**Iscu Iron-sulfur cluster assembly enzyme ISCU, Mus musculus [Q9D7P6]**

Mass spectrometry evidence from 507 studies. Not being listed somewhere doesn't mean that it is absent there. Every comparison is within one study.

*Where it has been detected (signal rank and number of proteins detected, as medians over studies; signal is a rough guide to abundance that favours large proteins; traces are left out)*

orthotopic ovarian tumor — rank 310 of 930 (1 study)
kidney tubules — rank 980 of 6100 (2 studies, 920 to 1000)
hepatoma cells — rank 1200 of 8600 (1 study)
muscle-tendon junction — rank 790 of 3400 (1 study)
gonadal adipose tissue — rank 1100 of 6400 (1 study)
right ventricle — rank 1100 of 4800 (4 studies, 930 to 1500)
hepatocytes — rank 1000 of 3900 (5 studies, 560 to 2000)
spinal cord — rank 1200 of 5300 (2 studies, 1200 to 1300)
left ventricle — rank 1200 of 4700 (6 studies, 750 to 1500)
heart left ventricle — rank 1000 of 3500 (6 studies, 890 to 2600)
cardiomyocytes — rank 1300 of 5800 (2 studies, 1000 to 1600)
olfactory bulb — rank 1200 of 4800 (2 studies, 540 to 1900)
large intestine — rank 1500 of 7300 (1 study)
Y1 cells — rank 1100 of 3400 (1 study)
hypothalamus — rank 1400 of 6000 (7 studies, 1200 to 3300)
heart — rank 1200 of 3900 (29 studies, middle half 880 to 1500)
pancreatic cancer organoids — rank 1400 of 5100 (1 study)
astrocytes — rank 1600 of 6800 (2 studies, 1400 to 1800)
visceral adipose tissue — rank 1600 of 6300 (2 studies, 1200 to 1900)
renal proximal tubule cells — rank 900 of 2000 (1 study)
colon epithelium (Mus musculus with Citrobacter rodentium) — rank 1600 of 6300 (1 study)
tendon — rank 1200 of 3600 (1 study)
reticulocytes — rank 1100 of 2700 (1 study)
diaphragm — rank 1600 of 6100 (1 study)
brown adipose tissue — rank 1400 of 4700 (8 studies, middle half 1200 to 1900)
frontal cortex — rank 1600 of 5400 (2 studies, 570 to 2600)
right atrium — rank 1600 of 5500 (2 studies, 1500 to 1700)
skeletal muscle fibers — rank 930 of 1800 (1 study)
pancreas — rank 1900 of 7900 (1 study)
oocytes — rank 1500 of 4700 (2 studies, 1300 to 1700)
left atrium — rank 1600 of 5300 (2 studies, 1500 to 1700)
kidney — rank 1600 of 5200 (21 studies, middle half 1400 to 1900)
peritoneal macrophages — rank 1800 of 6800 (1 study)
hematopoietic progenitor cells — rank 1800 of 6600 (1 study)
intestine — rank 2000 of 7600 (3 studies, 1800 to 3600)
prefrontal cortex — rank 1700 of 5600 (4 studies, 1400 to 2400)
stomach — rank 2100 of 7700 (3 studies, 1400 to 3600)
soleus muscle — rank 1600 of 4500 (6 studies, 1200 to 2300)
gonadal white adipocytes — rank 2100 of 7600 (1 study)
colon epithelial cells — rank 2000 of 6800 (3 studies, 1200 to 3400)
cerebral cortex — rank 2000 of 6500 (10 studies, middle half 1600 to 2500)
splenic red pulp macrophages — rank 2000 of 6400 (1 study)
pancreatic cancer cells — rank 2100 of 7100 (1 study)
primary hepatocytes — rank 1700 of 4900 (2 studies, 1100 to 2400)
brain endothelial cells — rank 1700 of 4900 (4 studies, 1200 to 2900)
Hoxb8-derived macrophages — rank 1800 of 5100 (2 studies, 1700 to 1800)
round spermatids — rank 2000 of 6100 (2 studies, 1600 to 2400)
ventral tegmental area — rank 1400 of 3200 (1 study)
cultured hippocampal neurons — rank 1700 of 4400 (1 study)
liver — rank 1800 of 5100 (72 studies, middle half 1400 to 2500)
macrophages — rank 1900 of 5500 (2 studies, 1400 to 2400)
microglia — rank 2000 of 6300 (7 studies, 1700 to 4300)
striatum — rank 2000 of 6100 (6 studies, 570 to 2900)
thalamus — rank 2400 of 8800 (1 study)
Purkinje cells — rank 1300 of 2600 (1 study)
subcutaneous adipose tissue — rank 2100 of 6200 (2 studies, 1900 to 2200)
mammary xenograft tumor (Homo sapiens with Mus musculus) — rank 2300 of 8100 (1 study)
Hepa 1-6 cells — rank 2000 of 6100 (2 studies, 790 to 3300)
lung neutrophils — rank 1600 of 3800 (1 study)
skeletal muscle — rank 1600 of 3700 (10 studies, middle half 1100 to 2000)
epididymal white adipose tissue — rank 2100 of 6200 (3 studies, 1300 to 2600)
kidney glomerulus — rank 2500 of 8800 (1 study)
cortex — rank 1700 of 4200 (3 studies, 1100 to 2200)
spinal cord stem cell cultures — rank 1900 of 4900 (1 study)
N9 microglia — rank 2100 of 6300 (1 study)
MH22a cells — rank 2200 of 6300 (1 study)
cerebellum — rank 2100 of 6000 (7 studies, 620 to 3400)
liver-recruited macrophages — rank 1900 of 4600 (1 study)
liver sinusoidal endothelial cells — rank 2200 of 6500 (1 study)
RAW264.7 cells — rank 2000 of 5100 (4 studies, 860 to 2500)
brain — rank 2100 of 5800 (33 studies, middle half 1800 to 2600)
lung fibroblasts — rank 2400 of 7100 (1 study)
peritoneal exudate cells — rank 1900 of 4700 (1 study)
muscle — rank 1700 of 3500 (2 studies)
Neuro-2a cells — rank 2400 of 7200 (2 studies)
C2C12 myotubes — rank 1700 of 3700 (4 studies, 770 to 2500)
GT1-7 cells — rank 1700 of 3700 (1 study)
pancreatic islets — rank 2400 of 7200 (4 studies, 2000 to 3700)
IMG microglial cells — rank 2500 of 7700 (2 studies, 1800 to 3300)
NIH-3T3 cells — rank 2400 of 6800 (3 studies, 2100 to 2500)
hippocampus — rank 2000 of 5000 (28 studies, middle half 1700 to 2500)
dentate gyrus — rank 2000 of 4700 (1 study)
gastrocnemius muscle — rank 2000 of 4700 (2 studies, 1800 to 2200)
gastric epithelial cells — rank 2000 of 4400 (1 study)
corpus callosum — rank 2100 of 5100 (2 studies, 1500 to 2800)
dorsal root ganglion — rank 2800 of 8800 (2 studies)
cortical astrocytes — rank 2400 of 6500 (1 study)
ovary — rank 2500 of 6900 (2 studies, 2300 to 2700)
1-cell embryo — rank 1500 of 2500 (1 study)
BV-2 cells — rank 2400 of 6200 (3 studies, 2000 to 3000)
kidney medullary cells — rank 2000 of 4200 (1 study)
2-cell embryo — rank 1400 of 2200 (1 study)
full-grown oocytes — rank 1700 of 3200 (2 studies, 1400 to 2000)
heart infarct border zone — rank 1600 of 2900 (1 study)
intestinal epithelial cells — rank 2600 of 7300 (1 study)
NSC-34 cells — rank 2500 of 6300 (1 study)
rectus femoris muscle — rank 1600 of 2700 (1 study)
mast cells — rank 2500 of 6600 (1 study)
alveolar macrophages — rank 2000 of 4000 (1 study)
cultured microglia — rank 2600 of 7000 (1 study)
Th17 cells — rank 2400 of 6000 (1 study)
KP-1 cells — rank 1900 of 3600 (1 study)
embryonic fibroblasts — rank 2600 of 6500 (17 studies, middle half 2500 to 3200)
Pfa1 cells — rank 2100 of 4100 (1 study)
glomerulus — rank 2300 of 5100 (4 studies, 1800 to 3400)
bone marrow-derived macrophages (Mus musculus with Mycobacterium avium) — rank 1500 of 2100 (1 study)
B16-F10 cells — rank 2800 of 7400 (1 study)
mini-oocytes — rank 2600 of 6000 (1 study)
osteoclasts — rank 1900 of 3400 (1 study)
immortalized bone marrow-derived macrophages — rank 2300 of 4800 (4 studies, 1900 to 3100)
sperm — rank 2200 of 4200 (3 studies, 1500 to 2400)
small intestine — rank 2600 of 6000 (2 studies, 1400 to 3800)
ML-1 cells — rank 2800 of 7000 (1 study)
peritoneal mast cells — rank 2300 of 4700 (1 study)
bEnd.3 cells — rank 2500 of 5300 (2 studies, 2100 to 2800)
testis — rank 2500 of 5500 (8 studies, middle half 1900 to 3000)
primary myoblasts — rank 2400 of 5000 (2 studies, 2100 to 2800)
quadriceps muscle — rank 2400 of 4700 (2 studies, 2300 to 2400)
pancreatic beta cells — rank 1800 of 2700 (2 studies, 480 to 3100)
KPK cells — rank 2100 of 3700 (1 study)
spleen — rank 2900 of 7000 (8 studies, middle half 2300 to 3500)
lung — rank 2700 of 6000 (14 studies, middle half 1900 to 2900)
B16 cells — rank 2600 of 5600 (1 study)
lymph node T cells — rank 2900 of 7000 (1 study)
aorta — rank 2400 of 4800 (1 study)
bone marrow — rank 3100 of 7600 (2 studies, 3000 to 3100)
sciatic nerve — rank 2900 of 6700 (4 studies, 2100 to 4700)
adipose tissue — rank 2800 of 6500 (1 study)
circle of Willis — rank 2200 of 4000 (1 study)
lung adenocarcinoma cells — rank 2600 of 5500 (1 study)
subcutaneous white adipose tissue — rank 2800 of 6100 (3 studies, 1200 to 3500)
mixed forebrain culture — rank 2100 of 3300 (1 study)
neural retina — rank 2600 of 5300 (1 study)
fibroblasts — rank 2900 of 6400 (2 studies, 2700 to 3100)
bone marrow-derived macrophages — rank 2800 of 6200 (8 studies, middle half 2200 to 3400)
CD4+ T cells — rank 3100 of 7100 (7 studies, 2100 to 3400)
pluripotent stem cells — rank 3100 of 7000 (1 study)
LLC cells — rank 2700 of 5500 (1 study)
hippocampal neurons — rank 3100 of 7300 (2 studies)
lens — rank 2100 of 3200 (1 study)
retina — rank 2900 of 6100 (3 studies, 1700 to 3000)
CGR8 cells — rank 2900 of 6000 (1 study)
C2C12 cells — rank 2900 of 6100 (2 studies, 2900 to 3000)
marginal zone B cells — rank 2600 of 4900 (1 study)
embryonic stem cells — rank 2700 of 5200 (19 studies, middle half 2400 to 3200)
splenic marginal zone B cells — rank 2600 of 4900 (1 study)
preCFU-E bone marrow progenitors — rank 2500 of 4400 (1 study)
prostate — rank 2100 of 3100 (2 studies, 2000 to 2200)
calvarial osteoblasts — rank 2600 of 4800 (1 study)
J774A.1 cells — rank 2900 of 5900 (1 study)
reprogrammed hepatocytes — rank 2400 of 3800 (1 study)
embryo head — rank 3300 of 7400 (1 study)
sublingual gland — rank 2400 of 3900 (1 study)
submandibular gland — rank 2400 of 3900 (1 study)
pancreatic epithelial cells — rank 2900 of 5400 (1 study)
immortalized macrophages — rank 2800 of 4900 (1 study)
8-cell embryo — rank 2500 of 3900 (2 studies, 1600 to 3300)
Hoxb8 progenitor cells — rank 2800 of 4800 (1 study)
blood basophils — rank 2400 of 3700 (1 study)
activated splenocytes — rank 2800 of 5000 (1 study)
Hoxb8-derived neutrophils — rank 2500 of 3900 (1 study)
hippocampal graft (Homo sapiens with Mus musculus) — rank 3500 of 7600 (1 study)
embryo — rank 3000 of 5400 (2 studies, 2700 to 3300)
skin fibroblasts — rank 3000 of 5400 (1 study)
preMegE bone marrow progenitors — rank 2700 of 4200 (1 study)
MII oocytes — rank 3000 of 5200 (2 studies, 2600 to 3400)
Ba/F3 cells — rank 3000 of 5300 (2 studies, 2900 to 3200)
intestinal organoids — rank 3000 of 5300 (2 studies, 2900 to 3200)
small cell lung cancer cells — rank 3200 of 5700 (1 study)
morula — rank 2700 of 4300 (2 studies, 2100 to 3400)
podocytes — rank 3600 of 7400 (1 study)
mIMCD-3 cells — rank 3000 of 5100 (2 studies)
forebrain — rank 3700 of 7600 (1 study)
CD8+ T cells — rank 3600 of 7100 (8 studies, middle half 2500 to 4600)
spinal cord neural stem cells — rank 3100 of 5400 (1 study)
late 1-cell embryo — rank 3100 of 5200 (2 studies, 2900 to 3300)
colon — rank 3900 of 8200 (4 studies, 1500 to 6000)
AML12 cells — rank 3300 of 5800 (2 studies, 2600 to 4000)
B cells — rank 3600 of 6800 (2 studies, 3400 to 3800)
Paneth cells (Mus musculus with Salmonella enterica) — rank 3000 of 4600 (1 study)
late 2-cell embryo — rank 3200 of 5200 (2 studies, 2800 to 3700)
thoracic aorta — rank 4000 of 7900 (1 study)
T cells — rank 3700 of 6800 (2 studies, 3500 to 3900)
thymus — rank 3400 of 5800 (2 studies, 2400 to 4400)
Paneth cells — rank 3000 of 4600 (1 study)
blastocyst — rank 3000 of 4400 (3 studies, 2700 to 3500)
MutuDC cells — rank 3700 of 6400 (1 study)
spleen B cells — rank 3600 of 5900 (2 studies, 3500 to 3600)
spermatogonia — rank 4000 of 7300 (1 study)
blood progenitor cells — rank 4300 of 8300 (1 study)
gastruloids — rank 3300 of 5000 (1 study)
BMA3.1A7 cells — rank 3500 of 5500 (1 study)
iKras PDAC cells — rank 3500 of 5100 (1 study)
cortical neurons — rank 3800 of 6000 (5 studies, 2000 to 4900)
activated B cells — rank 4300 of 7800 (2 studies, 4100 to 4500)
preosteoclasts — rank 3600 of 5600 (1 study)
spinal cord macrophages — rank 4500 of 8400 (1 study)
Th2 cells — rank 4300 of 7200 (1 study)
head — rank 3800 of 5800 (1 study)
AML cells — rank 3800 of 5600 (1 study)
nucleus accumbens — rank 3700 of 5400 (1 study)
neuroblastoma tumor — rank 4600 of 8200 (2 studies, 3900 to 5400)
bone marrow inflammatory monocytes — rank 4200 of 6700 (1 study)
spermatocytes — rank 4400 of 7000 (1 study)
cytotoxic T cells — rank 4100 of 6000 (1 study)
E0771 cells — rank 4100 of 6000 (1 study)
cardiac outflow tract — rank 4300 of 6200 (1 study)
posterior presomitic mesoderm — rank 4700 of 7400 (1 study)
anterior presomitic mesoderm — rank 4800 of 7500 (1 study)
MIN6 cells — rank 5100 of 8300 (1 study)
somites — rank 4900 of 7500 (1 study)
primary neurons — rank 5500 of 9200 (1 study)
glomeruli — rank 5700 of 9700 (1 study)

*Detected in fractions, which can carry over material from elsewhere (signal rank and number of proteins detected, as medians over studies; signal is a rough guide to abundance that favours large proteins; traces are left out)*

RAW264.7 cells, phagosomes — rank 170 of 2800 (1 study)
kidney, mitochondria — rank 360 of 1600 (1 study)
liver, mitochondria — rank 450 of 2200 (2 studies, 320 to 570)
brown adipose tissue, mitochondria — rank 650 of 4300 (1 study)
heart, mitochondria — rank 490 of 2200 (2 studies, 290 to 690)
kidney, nuclear extract — rank 1000 of 7200 (1 study)
brown adipocytes, mitochondria — rank 700 of 3200 (1 study)
brain microvessels, microvascular fragments — rank 1300 of 9100 (1 study)
brain, mitochondria — rank 760 of 3100 (1 study)
mesothelial cells, membranes — rank 1200 of 6000 (1 study)
hippocampus, synaptosomes — rank 1100 of 5000 (1 study)
cerebral cortex, synaptoneurosomes — rank 1500 of 8600 (1 study)
small intestinal epithelial cells, membranes — rank 1400 of 6400 (1 study)
cortical neuron neurites, neurites — rank 1200 of 4500 (1 study)
bone marrow, membranes — rank 2000 of 8500 (1 study)
liver, nuclear extract — rank 1700 of 6500 (1 study)
striatum, synaptosomes — rank 2000 of 7800 (1 study)

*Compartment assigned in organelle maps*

mitochondrion — cortical neurons, liver, E14TG2a cells

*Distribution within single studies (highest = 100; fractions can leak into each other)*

right ventricle 100, left ventricle 90, left atrium 41, right atrium 40
kidney 100, liver 63, brain 57
kidney 100, lung 34, thymus 13, spleen 11
kidney 100, heart 75, liver 63, brain 48, down to lung 15
dorsal spinal cord 100, sciatic nerve 79, dorsal root ganglion 49, paw skin 18
fractions of 4T1 cells: motile vesicles 100, blebbisomes 92, 2800 g pellet 29, large extracellular vesicles 11, down to small extracellular vesicles 3

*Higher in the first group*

primary B cells from mouse lymph nodes, activated in culture | LPS + IL-4 stimulation vs naive | 1.7-fold (n=3)
biceps femoris muscle of young mice | voluntary wheel running vs sedentary, female mice at ZT4 | 1.5-fold (n=3)
brain of C57BL/6J mice | 4 weeks vs 1 week of age | 2.3-fold (n=9)
brown adipose tissue of mice | 12 weeks high-fat diet vs chow diet, in wild type | 2.9-fold (n=4)
neutrophils differentiated from mouse Hoxb8 cells for 4 days vs mouse Hoxb8 cell-derived progenitors, before differentiation | day 4 neutrophils vs day 0 progenitors, control cells | 2-fold (n=3)
inguinal white adipose tissue of adult male C57BL/6J mice | high-fat diet-induced obesity vs chow-fed control | 2.3-fold (n=5)
cultured mouse keratinocytes co-cultured with dermal fibroblasts | Foxn1 overexpression vs GFP control, both in normoxia | 1.6-fold
cultured mouse keratinocytes co-cultured with dermal fibroblasts | Foxn1 overexpression vs GFP control, both in hypoxia | 1.7-fold
kidney of C57BL/6J mice | 4 weeks vs 1 week of age | 2.2-fold (n=10)
liver of mice | liver-specific Lonp1 knockout vs wild type | 1.7-fold (n=3)
allograft tumors of mouse melanoma cells grown in C57BL/6 mice | Ndufs4 knockout vs non-targeting control | 1.5-fold (n=4)
mouse NIH-3T3 fibroblasts | valinomycin vs vehicle | quantified only in Valinomycin (n=3)
sorted male germ cells from mouse testis | zygotene vs leptotene spermatocytes | 3.3-fold (n=3)
subcutaneous white adipose tissue of male C57BL/6J mice | cold (5 °C) vs thermoneutral (30 °C), 3 weeks | 2.4-fold (n=5)

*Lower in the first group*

C2C12 mouse myotubes | sorafenib vs DMSO | 1.6-fold (n=3)
heart tissue of mice | Barth syndrome model vs wild type, both given solvent | 2.9-fold (n=3)
immortalized bone-marrow-derived macrophages from mice | extracellular Kdo2-lipid A (1 ng/mL, 24 h) vs untreated | 1.7-fold (n=3)
immortalized bone-marrow-derived macrophages from mice | Pam3CSK4 priming then transfected Kdo2-lipid A vs untreated | 2.2-fold (n=3)
immortalized bone-marrow-derived macrophages from mice | Pam3CSK4 priming then transfected lipid IVa vs untreated | 4.9-fold (n=3)
immortalized mouse macrophages with CRISPR MARCKS knockout | LPS (24 h) vs untreated, in MARCKS knockout cells | 1.5-fold (n=3)
pancreas of mice | cerulein-induced acute pancreatitis vs sham | 1.5-fold (n=6)
primary hepatocytes isolated from liver of adult male C57BL/6NTac mice and 2D-cultured vs liver of adult male C57BL/6NTac mice | 24 h 2D culture of primary hepatocytes vs whole liver | 1.8-fold (n=8)
phagosomes isolated from RAW264.7 mouse macrophages | IFN-γ activation vs resting | 2.8-fold (n=3)

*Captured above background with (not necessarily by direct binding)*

APEX2 proximity-labelling streptavidin pull-downs from mouse C2C12 myoblasts | Twinkle-K320E-APEX2 vs empty vector | quantified only in K320E-APEX2 (n=3)
streptavidin pull-downs from L3-L5 dorsal root ganglia of adult mice fed biotin water | Advillin-Cre TurboID vs Cre-negative control, both given biotin water | quantified only in TurboID neurons (n=8)
antibody-guided proximity-labeling pull-downs from mouse RAW264.7 macrophage cells | SSBP1 antibody vs PABPC1 antibody | 3.3-fold (n=3)

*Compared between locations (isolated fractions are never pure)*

extracellular vesicles from mouse 4T1 breast cancer cells | MoVes vs small EVs | 30-fold higher (n=3)
extracellular vesicles from mouse 4T1 breast cancer cells | MoVes vs large EVs | 8.3-fold higher (n=3)
Mus musculus brain | MDVs vs parental mitochondria, PINK1 wild-type | 5-fold higher (n=3)
Mus musculus brain | MDVs vs parental mitochondria, PINK1 knockout | 4.1-fold higher (n=3)
Mus musculus | isolated brain endothelial cells vs full brain tissue | 2.2-fold higher (n=4)
Mus musculus | dorsal spinal cord vs dorsal root ganglia | 2.1-fold higher (n=6)
Mus musculus mitochondria | heart vs skeletal muscle mitochondria, fed | 2.2-fold lower (n=5)
Mus musculus | kidney vs brain | 1.7-fold higher (n=2)
Mus musculus | kidney vs brain | 1.6-fold higher (n=2)
Mus musculus nuclear extract | kidney vs liver, ZT4 | 2-fold higher (n=3)
Mus musculus nuclear extract | kidney vs liver, ZT7 | 2.8-fold higher (n=3)
heart tissue of mice | left atrium vs left ventricle | 2.2-fold lower (n=3)
Mus musculus | lung vs kidney | 3.3-fold lower (n=3)
Mus musculus nuclear extract | lung vs liver, ZT10 | 2.6-fold lower (n=3)
heart tissue of mice | right atrium vs right ventricle | 2.5-fold lower (n=3)

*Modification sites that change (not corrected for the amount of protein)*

S15 phosphorylation (Q9D7P6): mouse Ba/F3 pro-B cells expressing JAK2 | JAK2 V617F vs wild-type JAK2, both untreated | 2.3-fold lower (n=4)
S15 phosphorylation (Q9D7P6): mouse Ba/F3 pro-B cells expressing JAK2 | EPO vs untreated, wild-type JAK2 | 1.9-fold lower (n=4)
S15 phosphorylation (Q9D7P6): mouse Ba/F3 pro-B cells expressing JAK2 | ruxolitinib and EPO vs EPO alone, wild-type JAK2 | 1.9-fold higher (n=4)
S15 phosphorylation (Q9D7P6): liver of mice | long-acting glucagon analogue vs vehicle, chow diet | 2.6-fold lower (n=4)
S15 phosphorylation (Q9D7P6): quiescent primary lung fibroblasts from mice, grown to confluence in culture | 450 mOsm/l medium vs 350 mOsm/l control, both at 37 °C | 1.5-fold lower (n=2)
S15 phosphorylation (Q9D7P6): quiescent primary lung fibroblasts from mice, grown to confluence in culture | 32 °C vs 37 °C, both in 350 mOsm/l medium | 1.6-fold lower (n=2)
S21 phosphorylation (Q9D7P6): mouse Ba/F3 pro-B cells expressing JAK2 | JAK2 V617F vs wild-type JAK2, both untreated | 2.1-fold lower (n=4)
S21 phosphorylation (Q9D7P6): mouse Ba/F3 pro-B cells expressing JAK2 | EPO vs untreated, wild-type JAK2 | 2-fold lower (n=4)
S21 phosphorylation (Q9D7P6): mouse Ba/F3 pro-B cells expressing JAK2 | ruxolitinib and EPO vs EPO alone, wild-type JAK2 | 2.1-fold higher (n=4)
S21 phosphorylation (Q9D7P6): mouse Ba/F3 pro-B cells expressing JAK2 V617F | Ybx1 shRNA knockdown vs non-targeting shRNA | 1.7-fold higher (n=4)
S21 phosphorylation (Q9D7P6): mouse Ba/F3 cells expressing FLT3-ITD with the insertion in the juxtamembrane domain | quizartinib (24 h) vs untreated | 1.7-fold higher (n=4)
S21 phosphorylation (Q9D7P6): quiescent primary lung fibroblasts from mice, grown to confluence in culture | 32 °C vs 37 °C, both in 350 mOsm/l medium | 1.4-fold higher (n=2)
S30 phosphorylation (Q9D7P6): quiescent primary lung fibroblasts from mice, grown to confluence in culture | 32 °C vs 37 °C, both in 350 mOsm/l medium | 1.8-fold lower (n=2)